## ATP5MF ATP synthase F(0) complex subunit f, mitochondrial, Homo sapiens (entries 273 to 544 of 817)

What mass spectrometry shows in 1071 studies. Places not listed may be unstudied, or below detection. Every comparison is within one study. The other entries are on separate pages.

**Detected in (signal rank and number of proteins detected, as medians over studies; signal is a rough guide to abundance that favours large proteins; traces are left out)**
• sputum | no. 690 of 2200 (2 studies, 400 to 970)
• BT40 cells | no. 1000 of 4600 (1 study)
• skin fibroblasts | no. 980 of 4400 (7 studies, 590 to 1700)
• MUTZ-3 cells | no. 960 of 4200 (1 study)
• UMRC-2 cells | no. 730 of 2400 (1 study)
• T cells | no. 930 of 3900 (6 studies, 400 to 2000)
• BT-474 cells | no. 1300 of 7700 (2 studies, 460 to 2200)
• iPSC-derived neural stem cells (Homo sapiens with Zika virus) | no. 580 of 1500 (1 study)
• OCI-AML2 cells | no. 1000 of 4400 (1 study)
• H4 neuroglioma cells | no. 890 of 3500 (1 study)
• A375 cells | no. 1200 of 5800 (8 studies, middle half 890 to 2300)
• MCF10A cells | no. 890 of 3400 (9 studies, middle half 280 to 1600)
• metastatic pancreatic ductal adenocarcinoma tumor | no. 1300 of 7000 (1 study)
• glioblastoma primary cells | no. 860 of 3200 (1 study)
• Caki-1 cells | no. 720 of 2200 (1 study)
• NIH:OVCAR-3 cells | no. 1100 of 4900 (1 study)
• A549 cells | no. 1300 of 6700 (18 studies, middle half 570 to 2400)
• frontal cortex | no. 940 of 3700 (5 studies, 560 to 2200)
• epidermis of skin equivalent | no. 940 of 3700 (1 study)
• colon | no. 1000 of 4400 (3 studies, 520 to 3000)
• HEK293 cells | no. 1200 of 5900 (41 studies, middle half 550 to 1800)
• premotor cortex | no. 950 of 3700 (1 study)
• Jurkat cells | no. 1000 of 4400 (13 studies, middle half 650 to 1500)
• differentiated neural progenitor cells | no. 1200 of 5900 (1 study)
• medulloblastoma tumor | no. 1400 of 8300 (1 study)
• ACH-3P cells | no. 800 of 2600 (1 study)
• HaCaT cells | no. 870 of 3000 (4 studies, 390 to 1100)
• breast tumor | no. 960 of 3700 (6 studies, 140 to 2400)
• visceral adipose tissue | no. 770 of 2300 (1 study)
• breast lobules | no. 490 of 900 (1 study)
• paraganglioma | no. 960 of 3500 (1 study)
• H1944 cells | no. 840 of 2700 (1 study)
• aortic endothelial cells | no. 1300 of 6100 (2 studies, 520 to 2000)
• colon mucosa | no. 1000 of 3700 (4 studies, 560 to 1300)
• H460 cells | no. 900 of 3000 (1 study)
• skeletal muscle myotubes | no. 960 of 3400 (2 studies, 710 to 1200)
• NCI-H1975 cells | no. 1200 of 5500 (2 studies, 660 to 1800)
• choroid plexus organoids | no. 1300 of 6300 (1 study)
• podocytes | no. 820 of 2400 (1 study)
• U2OS cells | no. 1100 of 4400 (16 studies, middle half 820 to 1900)
• iPSC-derived podocytes | no. 980 of 3400 (1 study)
• skin mast cells | no. 910 of 2900 (1 study)
• low-density neutrophils | no. 960 of 3200 (1 study)
• lens | no. 500 of 880 (2 studies, 480 to 530)
• U937 cells | no. 1100 of 4400 (3 studies, 750 to 4100)
• left atrial appendage | no. 810 of 2200 (1 study)
• amnion | no. 800 of 2100 (1 study)
• colorectal tumor | no. 1100 of 4000 (5 studies, 220 to 1600)
• bone marrow reticulocytes | no. 730 of 1700 (1 study)
• pluripotent stem cells | no. 1300 of 5600 (1 study)
• colon submucosa/wall | no. 970 of 3000 (1 study)
• H1688 cells | no. 820 of 2200 (1 study)
• embryonic stem cells | no. 1500 of 7100 (4 studies, 1200 to 6700)
• DLD-1 cells | no. 1300 of 5600 (6 studies, 460 to 4000)
• tumor pericytes | no. 1300 of 5600 (1 study)
• WM239A cells | no. 1500 of 7200 (1 study)
• BxPC-3 cells | no. 1000 of 3400 (2 studies, 990 to 1100)
• MIA PaCa-2 cells | no. 1400 of 6100 (9 studies, middle half 590 to 2900)
• aortic valve | no. 1100 of 3800 (1 study)
• SUM159PT cells | no. 1300 of 5500 (5 studies, 410 to 2800)
• platelets | no. 960 of 2800 (4 studies, 220 to 2000)
• epidermis | no. 860 of 2300 (3 studies, 380 to 1000)
• CD4+ CAR-T cells | no. 1300 of 5100 (1 study)
• placenta | no. 920 of 2500 (1 study)
• DKFZ-BT66 cells | no. 1400 of 5700 (1 study)
• lentoid bodies | no. 1700 of 8700 (1 study)
• bronchoalveolar lavage fluid | no. 1200 of 4600 (1 study)
• exocrine pancreas parenchyma | no. 910 of 2500 (1 study)
• IGROV1 cells | no. 1300 of 5200 (1 study)
• differentiated neurons | no. 1100 of 3200 (1 study)
• KYSE-270 cells | no. 1700 of 8300 (1 study)
• gingiva | no. 710 of 1400 (1 study)
• cerebral organoids | no. 1500 of 6500 (6 studies, 1100 to 3100)
• regulatory T cells | no. 1100 of 3100 (1 study)
• kidney organoids | no. 1200 of 3800 (2 studies, 970 to 1400)
• lung alveoli | no. 780 of 1700 (1 study)
• RT-112 cells | no. 980 of 2600 (1 study)
• iPSC-derived cortical neurons | no. 1400 of 5500 (2 studies, 550 to 2300)
• THP-1 macrophages | no. 1300 of 4800 (9 studies, middle half 1000 to 1500)
• H1975 cells | no. 1100 of 3000 (1 study)
• CD3+ T cells | no. 1100 of 3100 (1 study)
• MO3.13 cells | no. 870 of 2000 (3 studies, 820 to 1500)
• pancreas | no. 1300 of 4400 (4 studies, 470 to 1400)
• cortical neurons | no. 910 of 2200 (1 study)
• Calu-3 cells (Homo sapiens with Severe acute respiratory syndrome coronavirus 2) | no. 1500 of 5700 (2 studies, 350 to 2600)
• astrocytes | no. 1400 of 4800 (2 studies, 310 to 2400)
• chronic lymphocytic leukemia cells | no. 1200 of 3800 (3 studies, 170 to 1600)
• BJ fibroblasts | no. 980 of 2500 (1 study)
• AGS cells | no. 1400 of 5300 (3 studies, 1200 to 1600)
• placental villi (Homo sapiens with Zika virus) | no. 1100 of 3200 (1 study)
• prostate | no. 1000 of 2500 (3 studies, 400 to 1500)
• Burkitt lymphoma tumor | no. 1400 of 4900 (1 study)
• adipose tissue mast cells | no. 1100 of 3000 (1 study)
• H226 cells | no. 1100 of 3100 (1 study)
• DAOY cells | no. 1500 of 5900 (2 studies, 940 to 2100)
• induced pluripotent stem cells | no. 1400 of 5100 (12 studies, middle half 930 to 1700)
• SH-SY5Y cells | no. 1700 of 7300 (10 studies, middle half 890 to 2900)
• sural nerve | no. 610 of 920 (1 study)
• conventional CD4+ T cells | no. 1100 of 3000 (1 study)
• brain microvascular endothelial cells | no. 1500 of 5300 (3 studies, 710 to 3700)
• esophagus | no. 1200 of 3400 (3 studies, 1100 to 1700)
• dermal lymphatic endothelial cells | no. 1400 of 4600 (1 study)
• THP-1 cells (Homo sapiens with Mycobacterium marinum) | no. 1100 of 3100 (1 study)
• 3D bone model | no. 1200 of 3300 (1 study)
• 1411H cells | no. 930 of 2100 (1 study)
• NCI-H1650 cells | no. 1200 of 3300 (1 study)
• 786-O cells | no. 900 of 1900 (2 studies, 550 to 1200)
• monocytes (Homo sapiens with Zika virus) | no. 1100 of 2800 (1 study)
• sonicate fluid | no. 1100 of 2700 (1 study)
• placental villi | no. 1200 of 3200 (1 study)
• Ramos cells | no. 1400 of 4300 (4 studies, 780 to 4800)
• hippocampus | no. 1400 of 4500 (2 studies, 1300 to 1500)
• KURAMOCHI cells | no. 1500 of 5100 (1 study)
• DKFZ-BT40 cells | no. 1600 of 5600 (1 study)
• myospheres | no. 1100 of 2500 (1 study)
• lung tumor | no. 1500 of 4700 (3 studies, 1200 to 2400)
• glomerulus | no. 910 of 1800 (1 study)
• aortic smooth muscle cells | no. 1500 of 5300 (1 study)
• Panc-1 cells | no. 1700 of 6200 (6 studies, 270 to 3800)
• KMS-34 cells | no. 1500 of 4700 (1 study)
• HBLAK cells | no. 1100 of 2400 (1 study)
• seminal vesicle | no. 920 of 1800 (1 study)
• hTERT RPE-1 cells | no. 1700 of 6100 (2 studies, 1600 to 1800)
• motor cortex | no. 1200 of 3000 (1 study)
• Patu-T cells | no. 1100 of 2800 (1 study)
• left atrium | no. 1600 of 5300 (1 study)
• ES-2 cells | no. 1500 of 4800 (1 study)
• neural stem cell spheroids | no. 1100 of 2600 (1 study)
• retina | no. 1400 of 4100 (2 studies, 480 to 2300)
• NB4 cells | no. 1400 of 3800 (1 study)
• thyroid gland | no. 1400 of 4100 (2 studies, 460 to 2400)
• HCT116 cells | no. 1600 of 4900 (19 studies, middle half 1100 to 2500)
• pancreatic tumor epithelium | no. 1300 of 3200 (1 study)
• SK-OV-3 cells | no. 1600 of 4800 (3 studies, 930 to 2400)
• THP-1 cells (Homo sapiens with Semliki Forest virus) | no. 1600 of 4900 (1 study)
• bone marrow mesenchymal stem cells | no. 1200 of 2900 (2 studies, 730 to 1700)
• carotid atherosclerotic plaque | no. 1500 of 4400 (1 study)
• granulosa cells | no. 1500 of 4600 (3 studies, 800 to 1500)
• monocytes | no. 1200 of 3000 (3 studies, 1100 to 2100)
• A549-ACE2 cells (Homo sapiens with Severe acute respiratory syndrome-related coronavirus) | no. 1700 of 5700 (1 study)
• pelvis bone marrow | no. 1700 of 5500 (1 study)
• D283 Med cells | no. 2300 of 9600 (1 study)
• skin | no. 1400 of 3400 (9 studies, middle half 720 to 1700)
• SW1710 cells | no. 1200 of 2500 (1 study)
• Caco-2 cells | no. 1400 of 3600 (6 studies, 250 to 2900)
• foreskin fibroblasts | no. 1200 of 2600 (1 study)
• melanoma | no. 1800 of 6100 (2 studies, 1100 to 2600)
• blood neutrophils | no. 1500 of 4000 (7 studies, 340 to 2100)
• CHLA-266 cells | no. 1200 of 2700 (1 study)
• HCC1937 cells | no. 1500 of 4100 (1 study)
• CD4+CCR6+ T cells | no. 1700 of 5000 (1 study)
• HPB-ALL cells | no. 1400 of 3200 (1 study)
• colorectal cancer organoids | no. 1900 of 6200 (3 studies, 99 to 3800)
• intestine | no. 1200 of 2400 (2 studies, 940 to 1400)
• COR-L24 cells | no. 2200 of 8500 (1 study)
• SUP-T1 cells | no. 1300 of 3100 (1 study)
• lymph node | no. 1100 of 2000 (1 study)
• OE19 cells | no. 1400 of 3200 (1 study)
• pancreatic stellate cells | no. 1600 of 4200 (1 study)
• WPMY-1 cells | no. 1300 of 3100 (1 study)
• alveolar type 2 epithelial cells | no. 1200 of 2600 (1 study)
• NCI-H838 cells | no. 1400 of 3100 (1 study)
• WM-266-4 cells | no. 1200 of 2500 (1 study)
• pancreatic tumor | no. 2100 of 7600 (1 study)
• Ewing sarcoma xenograft tumors (Homo sapiens with Mus musculus) | no. 1800 of 5600 (1 study)
• C1R cells | no. 1200 of 2200 (1 study)
• circulating osteoprogenitor cells | no. 1300 of 2900 (1 study)
• right atrium | no. 1800 of 5200 (2 studies, 1600 to 2000)
• breast | no. 1200 of 2300 (4 studies, 470 to 3200)
• mesenchymal stem cells | no. 1400 of 3300 (3 studies, 150 to 5200)
• vertebra bone marrow | no. 1800 of 5400 (1 study)
• coronary artery endothelial cells | no. 1600 of 3900 (4 studies, 340 to 2200)
• oocytes | no. 1100 of 1900 (1 study)
• HCT-15 cells | no. 1900 of 5900 (2 studies, 860 to 3000)
• HFF-1 cells | no. 1700 of 4700 (4 studies, 840 to 1800)
• kidney tubules | no. 1800 of 5000 (1 study)
• adipocytes | no. 1400 of 3000 (1 study)
• brainstem organoids | no. 1400 of 3000 (1 study)
• iris | no. 1400 of 2800 (1 study)
• RCC4 cells | no. 2100 of 6300 (1 study)
• A673 cells | no. 2000 of 5900 (2 studies, 1700 to 2300)
• breast cell lines | no. 1300 of 2300 (1 study)
• P12-ICHIKAWA cells | no. 1500 of 3300 (1 study)
• medulla oblongata | no. 1400 of 2900 (1 study)
• HFF-1 cells (Homo sapiens with Monkeypox virus) | no. 1500 of 3000 (1 study)
• skin-derived mast cells | no. 1700 of 4100 (1 study)
• CFPAC-1 cells | no. 1200 of 2100 (1 study)
• OCI cells | no. 1400 of 2900 (1 study)
• pancreatic β-like cell spheroids | no. 1300 of 2400 (1 study)
• lung | no. 1500 of 3400 (7 studies, 690 to 6800)
• A549 cells (Homo sapiens with Human adenovirus C serotype 5) | no. 2000 of 5600 (1 study)
• bile | no. 1200 of 2000 (2 studies, 1000 to 1400)
• C-28/I2 cells | no. 1600 of 3800 (1 study)
• WI-38 cells | no. 1300 of 2500 (1 study)
• A549-ACE2 cells (Homo sapiens with Severe acute respiratory syndrome coronavirus 2) | no. 2000 of 5400 (2 studies, 1700 to 2200)
• neuroepithelial stem cells | no. 1500 of 3200 (1 study)
• PEER cells | no. 1600 of 3400 (1 study)
• umbilical cord blood | no. 1300 of 2200 (1 study)
• CCRF-CEM cells | no. 1600 of 3600 (1 study)
• proximal colon | no. 1100 of 1600 (1 study)
• glomeruli | no. 1100 of 1600 (3 studies, 490 to 1400)
• neutrophils | no. 1500 of 3000 (2 studies, 1200 to 1800)
• distal colon | no. 1100 of 1600 (1 study)
• Calu-3 cells | no. 2300 of 7400 (1 study)
• NBL-S cells | no. 1700 of 3900 (1 study)
• RKO cells | no. 1800 of 4400 (4 studies, 560 to 3300)
• occipital cortex | no. 1700 of 3800 (1 study)
• ileum | no. 1600 of 3500 (1 study)
• A549-ACE2 cells | no. 2000 of 5400 (2 studies, 1900 to 2200)
• gastric cancer cell lines | no. 2400 of 7500 (1 study)
• NCH82 cells | no. 1400 of 2600 (1 study)
• MDA-MB-231 cells | no. 1900 of 4800 (22 studies, middle half 1300 to 2800)
• VM-Cub-1 cells | no. 1300 of 2400 (1 study)
• HBEC3-KT cells | no. 1900 of 4600 (1 study)
• RPE1 cells | no. 1500 of 3000 (4 studies, 700 to 1800)
• iPS cells | no. 1800 of 3800 (4 studies, 760 to 2100)
• bronchial epithelial cells | no. 1700 of 3700 (1 study)
• HSB-2 cells | no. 1700 of 3300 (1 study)
• valve interstitial cells | no. 2500 of 7600 (1 study)
• LN-229 cells | no. 1500 of 2900 (1 study)
• Huh7 cells (Homo sapiens with Severe acute respiratory syndrome coronavirus 2) | no. 2500 of 7600 (1 study)
• SUIT-2.028 cells | no. 1200 of 1700 (1 study)
• anus | no. 1500 of 2600 (1 study)
• SeAx cells | no. 1700 of 3500 (1 study)
• bladder cancer cell lines | no. 2000 of 4900 (1 study)
• LN-18 cells | no. 1400 of 2300 (1 study)
• 92-1 cells | no. 1600 of 2900 (1 study)
• KARPAS-45 cells | no. 1700 of 3400 (1 study)
• synovial fibroblasts | no. 1400 of 2200 (1 study)
• peripheral blood leukocytes | no. 1900 of 4100 (1 study)
• HUVEC-CS cells | no. 2300 of 5900 (1 study)
• internal thoracic artery endothelial cells | no. 1600 of 3000 (1 study)
• ovary | no. 1800 of 3600 (2 studies, 660 to 2900)
• pluripotent stem cell-derived neurons | no. 1900 of 4100 (1 study)
• SUIT-2 cells | no. 1400 of 2100 (1 study)
• honeycomb cyst airway | no. 1800 of 3500 (1 study)
• glioblastoma tumor | no. 1700 of 3100 (1 study)
• thymus | no. 1700 of 3100 (1 study)
• SK-N-SH cells | no. 1700 of 3300 (1 study)
• A1847 cells | no. 2000 of 4400 (1 study)
• SK-BR-3 cells | no. 2300 of 5700 (2 studies, 2100 to 2500)
• bone marrow stromal stem cells | no. 1900 of 3700 (1 study)
• HFFF-TERT fibroblasts | no. 2300 of 5700 (1 study)
• endometrium | no. 1900 of 4000 (1 study)
• 293T cells | no. 2300 of 5400 (2 studies, 1800 to 2800)
• HFF-1 cells (Homo sapiens with Human betaherpesvirus 5) | no. 2200 of 5100 (1 study)
• T-ALL cells | no. 1500 of 2100 (1 study)
• ovarian carcinoma | no. 2100 of 4400 (1 study)
• HFFF-TERT fibroblasts (Homo sapiens with Vaccinia virus) | no. 2400 of 5800 (1 study)
• EBC-1 cells | no. 2700 of 7100 (1 study)
• 293T cells (Homo sapiens with Severe acute respiratory syndrome coronavirus 2) | no. 2800 of 7600 (1 study)
• SU.86.86 cells | no. 2900 of 7900 (1 study)
• HPAC cells | no. 2500 of 6100 (1 study)
• triple-negative breast cancer cells | no. 1600 of 2300 (1 study)
• MD55A3 cells | no. 2900 of 7700 (1 study)
• U251 cells | no. 2500 of 5700 (2 studies, 1900 to 3000)
• liver spheroids | no. 2000 of 3700 (2 studies, 890 to 3100)
• PC-3 and PC-3M cells | no. 1700 of 2600 (1 study)
• SK-N-SH cells (Homo sapiens with West Nile virus) | no. 1900 of 3200 (1 study)
• ALL-SIL cells | no. 1900 of 3300 (1 study)
• SGBS preadipocytes | no. 1700 of 2600 (1 study)
• MOLT-4 cells | no. 2500 of 5600 (2 studies, 2400 to 2600)
• blood platelets | no. 1900 of 3000 (2 studies, 910 to 2800)
• myoblasts (Homo sapiens with Zika virus) | no. 1900 of 3300 (1 study)
• iPSC-derived cardioids | no. 2300 of 4600 (1 study)
• MOLT-16 cells | no. 2000 of 3400 (1 study)
• endothelial cells | no. 2300 of 4300 (1 study)
• RPTEC/TERT1 cells | no. 2200 of 4000 (1 study)
• Tig120 fibroblasts | no. 2000 of 3500 (1 study)
• HL-60 cells | no. 2600 of 5400 (3 studies, 1000 to 3900)
• AsPC-1 cells | no. 2600 of 5300 (2 studies, 2300 to 2800)
• SK-N-SH cells (Homo sapiens with Japanese encephalitis virus) | no. 2000 of 3200 (1 study)